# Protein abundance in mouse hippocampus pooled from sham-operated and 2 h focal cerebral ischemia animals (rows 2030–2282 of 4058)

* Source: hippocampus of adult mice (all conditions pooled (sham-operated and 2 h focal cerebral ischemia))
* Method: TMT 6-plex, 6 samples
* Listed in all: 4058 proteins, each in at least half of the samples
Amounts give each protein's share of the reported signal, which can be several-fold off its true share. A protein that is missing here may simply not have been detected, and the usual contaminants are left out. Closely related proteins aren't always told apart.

* Ndufb11, NADH dehydrogenase [ubiquinone] 1 beta subcomplex subunit 11, mitochondrial: 89 ppm
* Denr, Density-regulated protein: 89 ppm
* Cdc42bpa, Serine/threonine-protein kinase MRCK alpha: 89 ppm
* Acadsb, Short/branched chain specific acyl-CoA dehydrogenase, mitochondrial: 89 ppm
* Wnk2, Serine/threonine-protein kinase WNK2: 89 ppm
* Tnrc18, Trinucleotide repeat-containing gene 18 protein: 89 ppm
* Aplp2, Amyloid beta precursor like protein 2: 89 ppm
* Entpd2, Ectonucleoside triphosphate diphosphohydrolase 2: 89 ppm
* Srsf5, Serine/arginine-rich splicing factor 5: 89 ppm
* Rpl14, Large ribosomal subunit protein eL14: 89 ppm
* Fahd1, Oxaloacetate tautomerase FAHD1, mitochondrial: 88 ppm
* Rftn2, Raftlin-2: 88 ppm
* Mras, Ras-related protein M-Ras: 88 ppm
* Dnajc7, DnaJ homolog subfamily C member 7: 88 ppm
* Cirbp, Cold-inducible RNA-binding protein: 88 ppm
* Nolc1, Nucleolar and coiled-body phosphoprotein 1: 88 ppm
* S100a13, Protein S100-A13: 88 ppm
* Kcnip4, Kv channel-interacting protein 4: 88 ppm
* Elfn2, Protein phosphatase 1 regulatory subunit 29: 88 ppm
* Gss, Glutathione synthetase: 88 ppm
* Jph3, Junctophilin-3: 88 ppm
* Jam3, Junctional adhesion molecule C: 88 ppm
* Gba2, Non-lysosomal glucosylceramidase: 88 ppm
* Sema7a, Semaphorin-7A: 88 ppm
* Fam136a, Protein FAM136A: 88 ppm
* Tsc1, Hamartin: 88 ppm
* Dip2b, Disco-interacting protein 2 homolog B: 88 ppm
* Nt5c3a, Cytosolic 5'-nucleotidase 3A: 87 ppm
* Cadm4, Cell adhesion molecule 4: 87 ppm
* Tomm5, Mitochondrial import receptor subunit TOM5 homolog: 87 ppm
* Cc2d1a, Coiled-coil and C2 domain-containing protein 1A: 87 ppm
* Diaph1, Protein diaphanous homolog 1: 87 ppm
* Fmn2, Formin-2: 87 ppm
* Rps18, Small ribosomal subunit protein uS13: 87 ppm
* Txndc5, Thioredoxin domain-containing protein 5: 87 ppm
* Rpl13, Large ribosomal subunit protein eL13: 87 ppm
* Pgrmc2, Membrane-associated progesterone receptor component 2: 87 ppm
* H2bu2/H2bc26, H2B.U histone 2: 87 ppm
* Glrx, Glutaredoxin-1: 87 ppm
* Ppp6r2, Serine/threonine-protein phosphatase 6 regulatory subunit 2: 87 ppm
* Ndel1, Nuclear distribution protein nudE-like 1: 87 ppm
* Ppm1g, Protein phosphatase 1G: 87 ppm
* Pds5b, Sister chromatid cohesion protein PDS5 homolog B: 87 ppm
* Diaph2, Protein diaphanous homolog 2: 86 ppm
* Gng5, Guanine nucleotide-binding protein G(I)/G(S)/G(O) subunit gamma-5: 86 ppm
* Apmap, Adipocyte plasma membrane-associated protein: 86 ppm
* Tcp11l1, T-complex protein 11-like protein 1: 86 ppm
* Tmx3, Protein disulfide-isomerase TMX3: 86 ppm
* Fry, Protein furry homolog: 86 ppm
* Ndufb3, NADH dehydrogenase [ubiquinone] 1 beta subcomplex subunit 3: 86 ppm
* Osbpl8, Oxysterol-binding protein-related protein 8: 86 ppm
* Gatd1, Glutamine amidotransferase-like class 1 domain-containing protein 1: 86 ppm
* Snrpc, U1 small nuclear ribonucleoprotein C: 86 ppm
* Sec62, Translocation protein SEC62: 86 ppm
* Sdhc, Succinate dehydrogenase cytochrome b560 subunit, mitochondrial: 86 ppm
* Mpp1, 55 kDa erythrocyte membrane protein: 86 ppm
* Rps21, Small ribosomal subunit protein eS21: 86 ppm
* Lin7c, Protein lin-7 homolog C: 85 ppm
* Plcl1, Inactive phospholipase C-like protein 1: 85 ppm
* Srsf4, Serine/arginine-rich splicing factor 4: 85 ppm
* Kiaa1549, UPF0606 protein KIAA1549: 85 ppm
* Hsdl1, Inactive hydroxysteroid dehydrogenase-like protein 1: 85 ppm
* Coa7, Cytochrome c oxidase assembly factor 7: 85 ppm
* Lrpap1, Alpha-2-macroglobulin receptor-associated protein: 85 ppm
* Bri3bp, BRI3-binding protein: 85 ppm
* Decr1, 2,4-dienoyl-CoA reductase [(3E)-enoyl-CoA-producing], mitochondrial: 85 ppm
* Nme3, Nucleoside diphosphate kinase 3: 85 ppm
* Larp1, La-related protein 1: 85 ppm
* Rps23, Small ribosomal subunit protein uS12: 85 ppm
* Gfm1, Elongation factor G, mitochondrial: 85 ppm
* Rpl27, Large ribosomal subunit protein eL27: 85 ppm
* Flad1, FAD synthase: 85 ppm
* Rplp1, Large ribosomal subunit protein P1: 84 ppm
* Cyb5a, Cytochrome b5: 84 ppm
* Tmem38a, Trimeric intracellular cation channel type A: 84 ppm
* Acsl3, Fatty acid CoA ligase Acsl3: 84 ppm
* Fgb, Fibrinogen beta chain: 84 ppm
* Atg3, Ubiquitin-like-conjugating enzyme ATG3: 84 ppm
* Dnajb11, DnaJ homolog subfamily B member 11: 84 ppm
* Chordc1, Cysteine and histidine-rich domain-containing protein 1: 84 ppm
* Pak3, Serine/threonine-protein kinase PAK 3: 84 ppm
* Eif3k, Eukaryotic translation initiation factor 3 subunit K: 84 ppm
* Psmb3, Proteasome subunit beta type-3: 84 ppm
* Gpc4, Glypican-4: 84 ppm
* Akr1b7/Akr1b8, Aldo-keto reductase family 1 member B7: 84 ppm
* Glrx5, Glutaredoxin-related protein 5, mitochondrial: 84 ppm
* Aldh3a2, Aldehyde dehydrogenase family 3 member A2: 84 ppm
* Fgf12, Fibroblast growth factor 12: 84 ppm
* Clcn3, H(+)/Cl(-) exchange transporter 3: 83 ppm
* Nudt9, ADP-ribose pyrophosphatase, mitochondrial: 83 ppm
* Cpt1c, Palmitoyl thioesterase CPT1C: 83 ppm
* Arpin, Arpin: 83 ppm
* Fabp7, Fatty acid-binding protein, brain: 83 ppm
* Enah, Protein enabled homolog: 83 ppm
* Irgq, Immunity-related GTPase family Q protein: 83 ppm
* Pex19, Peroxisomal biogenesis factor 19: 83 ppm
* Atg2b, Autophagy-related protein 2 homolog B: 83 ppm
* Rpl32, Large ribosomal subunit protein eL32: 83 ppm
* Trim46, Tripartite motif-containing protein 46: 83 ppm
* Chid1, Chitinase domain-containing protein 1: 83 ppm
* Tmx1, Thioredoxin-related transmembrane protein 1: 82 ppm
* Marcksl1, MARCKS-related protein: 82 ppm
* Gng4, Guanine nucleotide-binding protein G(I)/G(S)/G(O) subunit gamma-4: 82 ppm
* Ndufb1, NADH dehydrogenase [ubiquinone] 1 beta subcomplex subunit 1: 82 ppm
* Kgd4, Alpha-ketoglutarate dehydrogenase component 4: 82 ppm
* Nop56, Nucleolar protein 56: 82 ppm
* Vps51, Vacuolar protein sorting-associated protein 51 homolog: 82 ppm
* Rragb, Ras-related GTP-binding protein B: 82 ppm
* Rtn4rl2, Reticulon-4 receptor-like 2: 82 ppm
* Apeh, Acylamino-acid-releasing enzyme: 82 ppm
* Mix23, Protein MIX23: 82 ppm
* Ptges2, Prostaglandin E synthase 2: 82 ppm
* Cdc5l, Cell division cycle 5-like protein: 82 ppm
* Diablo, Diablo IAP-binding mitochondrial protein: 82 ppm
* Slc25a18, Mitochondrial glutamate carrier 2: 82 ppm
* Elp1, Elongator complex protein 1: 82 ppm
* Rps26, Small ribosomal subunit protein eS26: 81 ppm
* Rasa3, Ras GTPase-activating protein 3: 81 ppm
* Yjefn3, YjeF N-terminal domain-containing protein 3: 81 ppm
* Trappc9, Trafficking protein particle complex subunit 9: 81 ppm
* Syngr1, Synaptogyrin-1: 81 ppm
* Dgke, Diacylglycerol kinase epsilon: 81 ppm
* Eml1, Echinoderm microtubule-associated protein-like 1: 81 ppm
* Clvs1, Clavesin-1: 81 ppm
* Rab8a, Ras-related protein Rab-8A: 81 ppm
* Mlec, Malectin: 81 ppm
* Prkag2, 5'-AMP-activated protein kinase subunit gamma-2: 80 ppm
* Gnb4, Guanine nucleotide-binding protein subunit beta-4: 80 ppm
* Nutf2, Nuclear transport factor 2: 80 ppm
* Tiprl, TIP41-like protein: 80 ppm
* Clstn1, Calsyntenin-1: 80 ppm
* Dcps, m7GpppX diphosphatase: 80 ppm
* Nid1, Nidogen-1: 80 ppm
* Snx15, Sorting nexin-15: 80 ppm
* Usp4, Ubiquitin carboxyl-terminal hydrolase 4: 80 ppm
* Cops7a, COP9 signalosome complex subunit 7a: 80 ppm
* Rbfox1/Rbfox2, RNA binding protein fox-1 homolog 1: 80 ppm
* Wdr45, WD repeat domain phosphoinositide-interacting protein 4: 80 ppm
* Tnpo2, Transportin-2: 80 ppm
* Rpl21, Large ribosomal subunit protein eL21: 79 ppm
* Reps1, RalBP1-associated Eps domain-containing protein 1: 79 ppm
* Haghl, Hydroxyacylglutathione hydrolase-like protein: 79 ppm
* Plcg1, 1-phosphatidylinositol 4,5-bisphosphate phosphodiesterase gamma-1: 79 ppm
* Atp6ap1, V-type proton ATPase subunit S1: 79 ppm
* Nova1, RNA-binding protein Nova-1: 79 ppm
* Eif3i, Eukaryotic translation initiation factor 3 subunit I: 79 ppm
* Lmbrd2, G-protein coupled receptor-associated protein LMBRD2: 79 ppm
* Mon2, Protein MON2 homolog: 79 ppm
* Rab21, Ras-related protein Rab-21: 79 ppm
* Reep1, Receptor expression-enhancing protein 1: 79 ppm
* Cisd3, CDGSH iron-sulfur domain-containing protein 3, mitochondrial: 79 ppm
* Fmr1, Fragile X messenger ribonucleoprotein 1: 79 ppm
* Lgi3, Leucine-rich repeat LGI family member 3: 78 ppm
* Fbxl20/Fbxl2, F-box/LRR-repeat protein 20: 78 ppm
* Nif3l1, NIF3-like protein 1: 78 ppm
* Pgam2, Phosphoglycerate mutase 2: 78 ppm
* Jph1, Junctophilin-1: 78 ppm
* Pitpnc1, Cytoplasmic phosphatidylinositol transfer protein 1: 78 ppm
* Ntrk3, NT-3 growth factor receptor: 78 ppm
* Vwa8, von Willebrand factor A domain-containing protein 8: 78 ppm
* Strip1, Striatin-interacting protein 1: 78 ppm
* Cox6a1, Cytochrome c oxidase subunit 6A1, mitochondrial: 78 ppm
* Tcerg1, Transcription elongation regulator 1: 78 ppm
* Gstk1, Glutathione S-transferase kappa 1: 78 ppm
* Ccar1, Cell division cycle and apoptosis regulator protein 1: 77 ppm
* Anxa3, Annexin A3: 77 ppm
* H1-0, Histone H1.0: 77 ppm
* Ppp1r12c, Protein phosphatase 1 regulatory subunit 12C: 77 ppm
* Pnp, Purine nucleoside phosphorylase: 77 ppm
* Myadm, Myeloid-associated differentiation marker: 77 ppm
* Ctnnd1, Catenin delta-1: 77 ppm
* Dpp8, Dipeptidyl peptidase 8: 77 ppm
* Parl, Presenilin-associated rhomboid-like protein, mitochondrial: 77 ppm
* Comt, Catechol O-methyltransferase: 77 ppm
* Ptpra, Receptor-type tyrosine-protein phosphatase alpha: 77 ppm
* Slc30a3, Probable proton-coupled zinc antiporter SLC30A3: 77 ppm
* Ndrg3, Protein NDRG3: 77 ppm
* Aip, AH receptor-interacting protein: 77 ppm
* Hnrnpf, Heterogeneous nuclear ribonucleoprotein F: 77 ppm
* Mt2, Metallothionein-2: 77 ppm
* Manf, Mesencephalic astrocyte-derived neurotrophic factor: 76 ppm
* Gclm, Glutamate--cysteine ligase regulatory subunit: 76 ppm
* Hsd17b8, (3R)-3-hydroxyacyl-CoA dehydrogenase: 76 ppm
* Bltp3b, Bridge-like lipid transfer protein family member 3B: 76 ppm
* Atl2, Atlastin-2: 76 ppm
* Clptm1, Putative lipid scramblase CLPTM1: 76 ppm
* Bub3, Mitotic checkpoint protein BUB3: 76 ppm
* Fam114a2, Protein FAM114A2: 76 ppm
* Fam162a, Protein FAM162A: 76 ppm
* Ppt1, Palmitoyl-protein thioesterase 1: 76 ppm
* Itm2c, Integral membrane protein 2C: 76 ppm
* Nudt2, Bis(5'-nucleosyl)-tetraphosphatase [asymmetrical]: 76 ppm
* Cacybp, Calcyclin-binding protein: 75 ppm
* Pabpn1, Polyadenylate-binding protein 2: 75 ppm
* Sap18, Histone deacetylase complex subunit SAP18: 75 ppm
* Hdhd3, Haloacid dehalogenase-like hydrolase domain-containing protein 3: 75 ppm
* Tsc2, Tuberin: 75 ppm
* Anxa2, Annexin A2: 75 ppm
* Acbd6, Acyl-CoA-binding domain-containing protein 6: 75 ppm
* Abracl, Costars family protein ABRACL: 75 ppm
* Eif2b1, Translation initiation factor eIF2B subunit alpha: 75 ppm
* Vps4a, Vacuolar protein sorting-associated protein 4A: 75 ppm
* Rbbp9, Serine hydrolase RBBP9: 74 ppm
* Syap1, Synapse-associated protein 1: 74 ppm
* Wbp11, WW domain-binding protein 11: 74 ppm
* Arfip2, Arfaptin-2: 74 ppm
* Cd82, CD82 antigen: 74 ppm
* Apbb1, Amyloid beta precursor protein binding family B member 1: 74 ppm
* Dag1, Dystroglycan 1: 74 ppm
* Agpat3, 1-acyl-sn-glycerol-3-phosphate acyltransferase gamma: 74 ppm
* F3, Tissue factor: 74 ppm
* Hid1, Protein HID1: 74 ppm
* Vps25, Vacuolar protein-sorting-associated protein 25: 74 ppm
* Usp15, Ubiquitin carboxyl-terminal hydrolase 15: 74 ppm
* Cwc15, Spliceosome-associated protein CWC15 homolog: 74 ppm
* Clpp, ATP-dependent Clp protease proteolytic subunit, mitochondrial: 74 ppm
* Slc25a20, Mitochondrial carnitine/acylcarnitine carrier protein: 74 ppm
* Usp11, Ubiquitin carboxyl-terminal hydrolase 11: 74 ppm
* Vcam1, Vascular cell adhesion protein 1: 74 ppm
* Plin3, Perilipin-3: 73 ppm
* Ggt7, Glutathione hydrolase 7: 73 ppm
* Adsl, Adenylosuccinate lyase: 73 ppm
* Atp13a1, Endoplasmic reticulum transmembrane helix translocase: 73 ppm
* Cpsf7, Cleavage and polyadenylation specificity factor subunit 7: 73 ppm
* Slmap, Sarcolemmal membrane-associated protein: 73 ppm
* Nrdc, Nardilysin: 73 ppm
* Efr3b, Protein EFR3 homolog B: 73 ppm
* Slc14a1, Urea transporter 1: 73 ppm
* Arl8b, ADP-ribosylation factor-like protein 8B: 73 ppm
* Syt2, Synaptotagmin-2: 73 ppm
* Adgrl3, Adhesion G protein-coupled receptor L3: 73 ppm
* C1qb, Complement C1q subcomponent subunit B: 73 ppm
* Ranbp2, E3 SUMO-protein ligase RanBP2: 73 ppm
* Timm13, Mitochondrial import inner membrane translocase subunit Tim13: 73 ppm
* Jup, Junction plakoglobin: 72 ppm
* Mtfp1, Mitochondrial fission process protein 1: 72 ppm
* Nsmf, NMDA receptor synaptonuclear signaling and neuronal migration factor: 72 ppm
* Galk1, Galactokinase: 72 ppm
* Mlc1, Membrane protein MLC1: 72 ppm
* Iqsec3, IQ motif and SEC7 domain-containing protein 3: 72 ppm
* Dmxl1, DmX-like protein 1: 72 ppm
* Ephx2, Bifunctional epoxide hydrolase 2: 72 ppm
* Kpna6, Importin subunit alpha-7: 72 ppm
* Pank4, 4'-phosphopantetheine phosphatase: 72 ppm
* Amer2, APC membrane recruitment protein 2: 72 ppm
* Csnk2a2, Casein kinase II subunit alpha': 71 ppm
* Ppm1b, Protein phosphatase 1B: 71 ppm
* Stim1, Stromal interaction molecule 1: 71 ppm
* Taco1, Translational activator of cytochrome c oxidase 1: 71 ppm
* Lamp5, Lysosome-associated membrane glycoprotein 5: 71 ppm
* Nit1, Deaminated glutathione amidase: 71 ppm
* Setd3, Actin-histidine N-methyltransferase: 71 ppm
* Mturn, Maturin: 71 ppm